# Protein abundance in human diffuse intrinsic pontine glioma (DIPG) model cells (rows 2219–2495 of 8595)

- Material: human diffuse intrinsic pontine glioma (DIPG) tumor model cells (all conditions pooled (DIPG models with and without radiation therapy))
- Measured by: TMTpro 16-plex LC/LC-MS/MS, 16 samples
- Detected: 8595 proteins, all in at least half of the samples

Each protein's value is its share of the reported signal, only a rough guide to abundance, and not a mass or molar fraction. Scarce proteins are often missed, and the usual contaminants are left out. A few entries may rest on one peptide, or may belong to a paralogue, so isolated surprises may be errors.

Fanconi anemia group I protein (FANCI): 54 ppm; Cdc42 effector protein 4 (CDC42EP4): 54 ppm; UBX domain-containing protein 1 (UBXN1): 54 ppm; NADH dehydrogenase [ubiquinone] iron-sulfur protein 6, mitochondrial (NDUFS6): 54 ppm; Large ribosomal subunit protein uL11m (MRPL11): 54 ppm; Condensin complex subunit 1 (NCAPD2): 54 ppm; Electrogenic sodium bicarbonate cotransporter 1 (SLC4A4): 54 ppm; FK506-binding protein 15 (FKBP15): 54 ppm; Kinetochore protein NDC80 homolog (NDC80): 53 ppm; Sideroflexin-3 (SFXN3): 53 ppm.
Interferon-induced, double-stranded RNA-activated protein kinase (EIF2AK2): 53 ppm; RNA exonuclease 4 (REXO4): 53 ppm; Girdin (CCDC88A): 53 ppm; Centrosomal protein of 83 kDa (CEP83): 53 ppm; Nuclear cap-binding protein subunit 1 (NCBP1): 53 ppm; RNA polymerase II subunit A C-terminal domain phosphatase SSU72 (SSU72): 53 ppm; General transcription factor IIF subunit 1 (GTF2F1): 53 ppm; Coiled-coil domain-containing protein 90B, mitochondrial (CCDC90B): 53 ppm; Nuclear pore complex protein Nup160 (NUP160): 53 ppm; Mitogen-activated protein kinase 14 (MAPK14): 53 ppm.
SWI/SNF-related matrix-associated actin-dependent regulator of chromatin subfamily B member 1 (SMARCB1): 53 ppm; cDNA FLJ52713, moderately similar to Mus musculus leucine rich repeat (in FLII) interacting protein 1 (Lrrfip1), mRNA (B4DPC0): 53 ppm; Transcription elongation factor SPT6 (SUPT6H): 53 ppm; Thy-1 membrane glycoprotein (THY1): 53 ppm; Dual specificity protein phosphatase 3 (DUSP3): 53 ppm; Protein transport protein Sec24B (SEC24B): 53 ppm; 3-hydroxyisobutyryl-CoA hydrolase, mitochondrial (HIBCH): 53 ppm; Protein FRG1 (FRG1): 53 ppm; DNA-directed RNA polymerase II subunit RPB2 (POLR2B): 53 ppm; Disks large homolog 1 (DLG1): 53 ppm.
Calcium-binding protein 39 (CAB39): 53 ppm; Bifunctional coenzyme A synthase (COASY): 53 ppm; Chondroitin sulfate proteoglycan 4 (CSPG4): 53 ppm; Calcium-regulated heat-stable protein 1 (CARHSP1): 53 ppm; Oxygen-dependent coproporphyrinogen-III oxidase, mitochondrial (CPOX): 53 ppm; Plasminogen receptor (KT) (PLGRKT): 53 ppm; TGF-beta-activated kinase 1 and MAP3K7-binding protein 1 (TAB1): 53 ppm; Nardilysin (NRDC): 53 ppm; Large ribosomal subunit protein bL19m (MRPL19): 53 ppm; AP-3 complex subunit mu-1 (AP3M1): 53 ppm.
Single-stranded DNA-binding protein, mitochondrial (SSBP1): 53 ppm; C-Jun-amino-terminal kinase-interacting protein 4 (SPAG9): 53 ppm; Aspartyl aminopeptidase (DNPEP): 53 ppm; Skp1_POZ domain-containing protein (E5RI56): 53 ppm; Importin subunit alpha-5 (KPNA1): 53 ppm; Rho-associated protein kinase 2 (ROCK2): 53 ppm; Zinc finger CCCH domain-containing protein 6 (ZC3H6): 53 ppm; Testis-expressed protein 10 (TEX10): 52 ppm; Protein O-mannosyl-transferase TMTC3 (TMTC3): 52 ppm; Transmembrane protein 33 (TMEM33): 52 ppm.
Coatomer subunit zeta-1 (COPZ1): 52 ppm; Agrin (AGRN): 52 ppm; Negative elongation factor C/D (NELFCD): 52 ppm; Amyloid-beta precursor protein (APP): 52 ppm; Spliceosome-associated protein CWC27 homolog (CWC27): 52 ppm; Protein transport protein Sec23A (SEC23A): 52 ppm; Paralemmin-1 (PALM): 52 ppm; RUN and FYVE domain-containing protein 2 (RUFY2): 52 ppm; GTP-binding protein 1 (GTPBP1): 52 ppm; NAD(P)H dehydrogenase [quinone] 1 (NQO1): 52 ppm.
Nucleolar complex protein 2 homolog (NOC2L): 52 ppm; Pre-mRNA-splicing factor 38B (PRPF38B): 52 ppm; Vesicle-associated membrane protein 3 (VAMP3): 52 ppm; Ubiquitin-protein ligase E3A (UBE3A): 52 ppm; CCAAT/enhancer-binding protein beta (CEBPB): 52 ppm; Muscleblind-like protein 2 (MBNL2): 52 ppm; Dedicator of cytokinesis protein 10 (DOCK10): 52 ppm; Estradiol 17-beta-dehydrogenase 11 (HSD17B11): 52 ppm; Ubiquinol-cytochrome c reductase complex assembly factor 2 (UQCC2): 52 ppm; Nicastrin (NCSTN): 52 ppm.
Small ribosomal subunit protein mS22 (MRPS22): 52 ppm; Muscleblind-like protein 3 (MBNL3): 52 ppm; Coiled-coil domain-containing protein 86 (CCDC86): 52 ppm; Ephrin type-B receptor 1 (EPHB1): 52 ppm; Superkiller complex protein 8 (SKIC8): 52 ppm; Choline-phosphate cytidylyltransferase A (PCYT1A): 52 ppm; Mitochondrial adenyl nucleotide antiporter SLC25A24 (SLC25A24): 52 ppm; cDNA FLJ40980 fis, clone UTERU2014464, highly similar to ACID CERAMIDASE (B3KUZ6): 52 ppm; RRP12-like protein (RRP12): 51 ppm; C-Jun-amino-terminal kinase-interacting protein 3 (MAPK8IP3): 51 ppm.
Endoplasmic reticulum transmembrane helix translocase (ATP13A1): 51 ppm; Condensin complex subunit 3 (NCAPG): 51 ppm; ERI1 exoribonuclease 3 (ERI3): 51 ppm; Protein S100-A6 (S100A6): 51 ppm; SH3 domain-binding protein 4 (SH3BP4): 51 ppm; LIM and senescent cell antigen-like-containing domain protein 1 (LIMS1): 51 ppm; RNA polymerase-associated protein CTR9 homolog (CTR9): 51 ppm; CD59 glycoprotein (CD59): 51 ppm; PH-interacting protein (PHIP): 51 ppm; AP-3 complex subunit beta-2 (AP3B2): 51 ppm.
Cleavage stimulation factor subunit 2 (CSTF2): 51 ppm; Thiopurine S-methyltransferase (TPMT): 51 ppm; NADPH:adrenodoxin oxidoreductase, mitochondrial (FDXR): 51 ppm; CDK5 regulatory subunit-associated protein 3 (CDK5RAP3): 51 ppm; Homeobox protein cut-like 2 (CUX2): 51 ppm; NADH dehydrogenase [ubiquinone] iron-sulfur protein 8, mitochondrial (NDUFS8): 51 ppm; Mitochondrial import inner membrane translocase subunit TIM14 (DNAJC19): 51 ppm; Acid ceramidase (ASAH1): 51 ppm; Dynein light chain roadblock-type 1 (DYNLRB1): 51 ppm; Protein tweety homolog 3 (TTYH3): 51 ppm.
Prolyl 3-hydroxylase OGFOD1 (OGFOD1): 51 ppm; Sec1 family domain-containing protein 1 (SCFD1): 51 ppm; EKC/KEOPS complex subunit TP53RK (TP53RK): 51 ppm; Large ribosomal subunit protein eL39 (RPL39): 51 ppm; Nuclear factor 1 B-type (NFIB): 51 ppm; Ubiquitin-conjugating enzyme E2 R2 (UBE2R2): 51 ppm; Ribonucleases P/MRP protein subunit POP1 (POP1): 51 ppm; DBIRD complex subunit ZNF326 (ZNF326): 50 ppm; Interferon-induced GTP-binding protein Mx1 (MX1): 50 ppm; Huntingtin-interacting protein 1-related protein (HIP1R): 50 ppm.
Zinc finger protein 652 (ZNF652): 50 ppm; Endoplasmic reticulum-Golgi intermediate compartment protein 2 (ERGIC2): 50 ppm; 5-hydroxymethyl-dUMP N-hydrolase (DNPH1): 50 ppm; Bromodomain-containing protein 3 (BRD3): 50 ppm; Glutathione S-transferase theta-1 (GSTT1): 50 ppm; CTP synthase 2 (CTPS2): 50 ppm; Leucine-rich repeat flightless-interacting protein 2 (LRRFIP2): 50 ppm; Protein KRI1 homolog (KRI1): 50 ppm; EF-hand domain-containing protein D2 (EFHD2): 50 ppm; Glucose-induced degradation protein 8 homolog (GID8): 50 ppm.
E3 UFM1-protein ligase 1 (UFL1): 50 ppm; CAAX prenyl protease 1 homolog (ZMPSTE24): 50 ppm; Probable bifunctional dTTP/UTP pyrophosphatase/methyltransferase protein (ASMTL): 50 ppm; Xaa-Arg dipeptidase (PM20D2): 50 ppm; Lactadherin (MFGE8): 50 ppm; CCR4-NOT transcription complex subunit 3 (CNOT3): 50 ppm; Ribosome biogenesis protein WDR12 (WDR12): 50 ppm; Vesicle-associated membrane protein 2 (VAMP2): 50 ppm; E3 ubiquitin-protein ligase RING1 (RING1): 50 ppm; Ras-related protein Rab-2B (RAB2B): 50 ppm.
Carnitine O-palmitoyltransferase 2, mitochondrial (CPT2): 50 ppm; Phosphatidylinositol 3,4,5-trisphosphate 5-phosphatase 2 (INPPL1): 50 ppm; Deaminated glutathione amidase (NIT1): 50 ppm; Mitochondrial chaperone BCS1 (BCS1L): 50 ppm; Glutathione peroxidase 1 (GPX1): 50 ppm; Rootletin (CROCC): 50 ppm; Afadin (AFDN): 50 ppm; Zinc finger matrin-type protein 2 (ZMAT2): 50 ppm; RNA polymerase II-associated protein 3 (RPAP3): 50 ppm; PHD finger protein 21B (PHF21B): 50 ppm.
Large ribosomal subunit protein mL43 (MRPL43): 50 ppm; SLC4A4_72053086_1006aa: 50 ppm; DNA helicase MCM8 (MCM8): 49 ppm; Glutathione synthetase (GSS): 49 ppm; ATP-binding cassette sub-family B member 6 (ABCB6): 49 ppm; GDP-mannose 4,6 dehydratase (GMDS): 49 ppm; Putative E3 ubiquitin-protein ligase UBR7 (UBR7): 49 ppm; Ras-related protein Rap-1b (RAP1B): 49 ppm; Migration and invasion enhancer 1 (MIEN1): 49 ppm; DNA repair protein RAD50 (RAD50): 49 ppm.
G-protein-signaling modulator 1 (GPSM1): 49 ppm; Protein phosphatase 1 regulatory subunit 14B (PPP1R14B): 49 ppm; Transmembrane protein 141 (TMEM141): 49 ppm; A-kinase anchor protein 8 (AKAP8): 49 ppm; Aminoacylase-1 (ACY1): 49 ppm; Acetyl-coenzyme A synthetase, cytoplasmic (ACSS2): 49 ppm; UDP-glucose:glycoprotein glucosyltransferase 2 (UGGT2): 49 ppm; Nuclear pore complex protein Nup85 (NUP85): 49 ppm; Prenylcysteine oxidase 1 (PCYOX1): 49 ppm; Torsin-1A-interacting protein 1 (TOR1AIP1): 49 ppm.
Phostensin (PPP1R18): 49 ppm; Arpin (ARPIN): 49 ppm; Sorting nexin-9 (SNX9): 49 ppm; Protein O-glucosyltransferase 1 (POGLUT1): 49 ppm; ADP-ribosylation factor-binding protein GGA1 (GGA1): 49 ppm; Microfibrillar-associated protein 1 (MFAP1): 49 ppm; Antigen peptide transporter 1 (TAP1): 49 ppm; Bcl-2-like protein 13 (BCL2L13): 49 ppm; COP9 signalosome complex subunit 7a (COPS7A): 49 ppm; Serine/threonine-protein kinase 26 (STK26): 49 ppm.
Uridine-cytidine kinase 2 (UCK2): 49 ppm; Pre-B-cell leukemia transcription factor-interacting protein 1 (PBXIP1): 49 ppm; Disco-interacting protein 2 homolog B (DIP2B): 49 ppm; Ubiquitin-like protein 4A (UBL4A): 49 ppm; Zinc finger CCCH domain-containing protein 4 (ZC3H4): 49 ppm; Uroporphyrinogen decarboxylase (UROD): 49 ppm; Protein SCO1 homolog, mitochondrial (SCO1): 49 ppm; Protein unc-45 homolog A (UNC45A): 49 ppm; Proteasome subunit beta type-8 (PSMB8): 49 ppm; ATPase WRNIP1 (WRNIP1): 49 ppm.
COP9 signalosome complex subunit 8 (COPS8): 49 ppm; Vasodilator-stimulated phosphoprotein isoform 4 (VASP): 49 ppm; RING finger protein 214 (RNF214): 49 ppm; Heterogeneous nuclear ribonucleoprotein L-like (HNRNPLL): 49 ppm; Inactive tyrosine-protein kinase 7 (PTK7): 49 ppm; TBC1 domain family member 15 (TBC1D15): 49 ppm; Golgi integral membrane protein 4 (GOLIM4): 49 ppm; Interferon-inducible double-stranded RNA-dependent protein kinase activator A (PRKRA): 49 ppm; Rho GTPase-activating protein 17 (ARHGAP17): 49 ppm; Polypyrimidine tract-binding protein 2 (PTBP2): 49 ppm.
Protein lin-7 homolog C (LIN7C): 48 ppm; cDNA FLJ50456, highly similar to Uroporphyrinogen decarboxylase (B4DEM5): 48 ppm; Nuclear pore complex protein Nup153 (NUP153): 48 ppm; Replication factor C subunit 2 (RFC2): 48 ppm; Similar to Importin alpha-2 subunit (Karyopherin alpha-2 subunit) (SRP1-alpha) (RAG cohort protein 1) (LOC340312): 48 ppm; Set1/Ash2 histone methyltransferase complex subunit ASH2 (ASH2L): 48 ppm; DnaJ homolog subfamily C member 1 (DNAJC1): 48 ppm; Choline-phosphate cytidylyltransferase B (PCYT1B): 48 ppm; Vacuolar protein-sorting-associated protein 25 (VPS25): 48 ppm; Cleavage stimulation factor subunit 1 (CSTF1): 48 ppm.
Sterol-4-alpha-carboxylate 3-dehydrogenase, decarboxylating (NSDHL): 48 ppm; Lysosomal protective protein (CTSA): 48 ppm; Leucine carboxyl methyltransferase 1 (LCMT1): 48 ppm; Small ribosomal subunit protein mS27 (MRPS27): 48 ppm; cDNA FLJ53108, highly similar to Guanine nucleotide-binding protein alpha-13 subunit (B4DWV9): 48 ppm; RanBP2-like and GRIP domain-containing protein 3 (RGPD3): 48 ppm; 18S rRNA (guanine-N(7))-methyltransferase (BUD23): 48 ppm; Rho-associated protein kinase 1 (ROCK1): 48 ppm; Pre-mRNA-splicing regulator WTAP (WTAP): 48 ppm; RANBP2-like and GRIP domain-containing protein 5/6 (RGPD5): 48 ppm.
Serine/threonine-protein kinase PRP4 homolog (PRP4K): 48 ppm; Leucine-rich repeat flightless-interacting protein 1 (LRRFIP1): 48 ppm; Double-strand break repair protein MRE11 (MRE11): 48 ppm; Peptidyl-prolyl cis-trans isomerase FKBP1A (FKBP1A): 48 ppm; Protein Red (IK): 48 ppm; Negative elongation factor B (NELFB): 48 ppm; Guanine nucleotide-binding protein G(I)/G(S)/G(T) subunit beta-3 (GNB3): 48 ppm; Laminin subunit beta-2 (LAMB2): 48 ppm; NADH dehydrogenase [ubiquinone] 1 subunit C2 (NDUFC2): 48 ppm; N(6)-adenosine-methyltransferase catalytic subunit METTL3 (METTL3): 48 ppm.
Tight junction protein 2 (TJP2): 48 ppm; Large ribosomal subunit protein uL1m (MRPL1): 48 ppm; Probable ATP-dependent RNA helicase DDX20 (DDX20): 48 ppm; Transport and Golgi organization protein 1 homolog (MIA3): 48 ppm; Atlastin-2 (ATL2): 48 ppm; Myoferlin (MYOF): 48 ppm; Neurosecretory protein VGF (VGF): 48 ppm; Small ribosomal subunit protein mS34 (MRPS34): 48 ppm; Coiled-coil domain-containing protein 134 (CCDC134): 48 ppm; Phosphatidate cytidylyltransferase 2 (CDS2): 48 ppm.
Acireductone dioxygenase (ADI1): 48 ppm; CD166 antigen (ALCAM): 48 ppm; DnaJ homolog subfamily B member 2 (DNAJB2): 47 ppm; Small ribosomal subunit protein mS31 (MRPS31): 47 ppm; Dihydrofolate reductase (DHFR): 47 ppm; Epidermal growth factor receptor substrate 15 (EPS15): 47 ppm; Lysosomal alpha-mannosidase (MAN2B1): 47 ppm; Ankycorbin (RAI14): 47 ppm; Protein TASOR (TASOR): 47 ppm; 2'-5'-oligoadenylate synthase 3 (OAS3): 47 ppm.
E3 ubiquitin-protein ligase RING2 (RNF2): 47 ppm; CD44 antigen (CD44): 47 ppm; Methylcytosine dioxygenase TET1 (TET1): 47 ppm; Exosome complex component CSL4 (EXOSC1): 47 ppm; Nucleolar protein 14 (NOP14): 47 ppm; Dynactin subunit 4 (DCTN4): 47 ppm; Transferrin receptor protein 1 (TFRC): 47 ppm; Mothers against decapentaplegic homolog 4 (SMAD4): 47 ppm; Synapse-associated protein 1 (SYAP1): 47 ppm; Dynamin-like GTPase OPA1, mitochondrial (OPA1): 47 ppm.
V-type proton ATPase subunit D (ATP6V1D): 47 ppm; Nitric oxide synthase-interacting protein (NOSIP): 47 ppm; Heat shock 70 kDa protein 13 (HSPA13): 47 ppm; Glutathione S-transferase LANCL1 (LANCL1): 47 ppm; Arfaptin-1 (ARFIP1): 47 ppm; Elongation factor-like GTPase 1 (EFL1): 47 ppm; RNA-binding protein 15 (RBM15): 47 ppm; Translational activator of cytochrome c oxidase 1 (TACO1): 47 ppm; Translation initiation factor eIF2B subunit beta (EIF2B2): 47 ppm; ATPase family AAA domain-containing protein 2 (ATAD2): 47 ppm.
Ubiquitin-conjugating enzyme E2 K (UBE2K): 47 ppm; Isocitrate dehydrogenase [NAD] subunit beta, mitochondrial (IDH3B): 47 ppm; Methylosome subunit pICln (CLNS1A): 47 ppm; NADH dehydrogenase [ubiquinone] 1 beta subcomplex subunit 3 (NDUFB3): 47 ppm; AP-2 complex subunit alpha-2 (AP2A2): 47 ppm; WD repeat-containing protein 26 (WDR26): 47 ppm; NADH dehydrogenase [ubiquinone] flavoprotein 3, mitochondrial (NDUFV3): 47 ppm; CAP-Gly domain-containing linker protein 1 (CLIP1): 47 ppm; Peflin (PEF1): 47 ppm; PITH domain-containing protein 1 (PITHD1): 47 ppm.
Adenosylhomocysteinase 3 (AHCYL2): 47 ppm; Ubiquitin-conjugating enzyme E2 D2 (UBE2D2): 47 ppm; General transcription factor 3C polypeptide 3 (GTF3C3): 47 ppm; Lipoamide acyltransferase component of branched-chain alpha-keto acid dehydrogenase complex, mitochondrial (DBT): 47 ppm; Protein PRRC2B (PRRC2B): 47 ppm; Nucleoporin p58/p45 (NUP58): 47 ppm; DNA polymerase delta catalytic subunit (POLD1): 47 ppm.